# NCBP1 (Nuclear cap-binding protein subunit 1), Gallus gallus [Q5ZJZ6]

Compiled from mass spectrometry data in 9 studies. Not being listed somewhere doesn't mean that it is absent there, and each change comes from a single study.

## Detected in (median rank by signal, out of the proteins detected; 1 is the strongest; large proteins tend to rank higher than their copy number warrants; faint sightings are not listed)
DT40 cells [rank 670 of 5100 (2 studies, 260 to 1100)]
midbrain [rank 810 of 5800 (1 study)]
bursa of Fabricius (Gallus gallus with Reticuloendotheliosis virus) [rank 1100 of 5600 (1 study)]
embryonic fibroblasts [rank 730 of 2300 (1 study)]
brain [rank 2400 of 6300 (1 study)]
liver [rank 2300 of 5300 (1 study)]
DF-1 cells [rank 1900 of 2800 (1 study)]

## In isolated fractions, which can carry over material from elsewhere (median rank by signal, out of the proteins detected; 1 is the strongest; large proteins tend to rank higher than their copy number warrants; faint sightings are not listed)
DT40 cells, chromatin [rank 770 of 4200 (1 study)]

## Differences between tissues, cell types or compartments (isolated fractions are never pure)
migrasomes (collagen) vs cell body, in Gallus gallus embryo cells: 1.7× lower (n=3)
migrasomes (trypsin) vs cell body, in Gallus gallus embryo cells: 1.5× lower (n=2)